## bglA 6-phospho-beta-glucosidase A in Yersinia pestis

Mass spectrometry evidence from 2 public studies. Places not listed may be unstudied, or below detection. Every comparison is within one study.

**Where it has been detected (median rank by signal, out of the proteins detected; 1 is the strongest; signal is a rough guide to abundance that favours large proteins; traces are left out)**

- cultured cells; #380 of 1600 (1 study)

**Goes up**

- Yersinia pestis KIM10+ grown in LB broth at 21 °C to mid-exponential phase | hdfR deletion vs wild type, grown at 21 °C | 3.5× (n=5)
- Yersinia pestis KIM10+ grown in LB broth at 37 °C to mid-exponential phase | hdfR deletion vs wild type, grown at 37 °C | 1.6× (n=5)